Rattus norvegicus Rab3ip (Rab-3A-interacting protein)

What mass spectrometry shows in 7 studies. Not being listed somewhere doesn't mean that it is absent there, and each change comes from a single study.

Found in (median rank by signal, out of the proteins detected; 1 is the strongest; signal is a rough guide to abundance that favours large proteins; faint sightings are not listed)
  INS-1E cells  no. 2000 of 10000 (1 study)
  INS-1 cells  no. 2500 of 5000 (1 study)
  frontal cortex  no. 3100 of 6700 (1 study)
  liver  no. 3200 of 5600 (2 studies, 2200 to 4100)
  neurointermediate lobe of pituitary  no. 4900 of 7400 (2 studies, 4400 to 5300)

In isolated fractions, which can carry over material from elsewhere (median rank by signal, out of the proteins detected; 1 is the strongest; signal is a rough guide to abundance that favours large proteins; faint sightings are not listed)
  INS-1E cells, cytoplasm  no. 1000 of 6800 (1 study)

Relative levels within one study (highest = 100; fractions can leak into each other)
  fractions of INS-1E cells: cytoplasm 100, whole 33, membranes 3, nucleus 3

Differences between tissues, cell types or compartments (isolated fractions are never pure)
  cytoplasm vs total lysate — Rattus norvegicus INS-1E cells — 2.2x higher (n=3)
  membrane fraction vs total lysate — Rattus norvegicus INS-1E cells — 12x lower (n=3)
  nucleus vs total lysate — Rattus norvegicus INS-1E cells — 12x lower (n=3)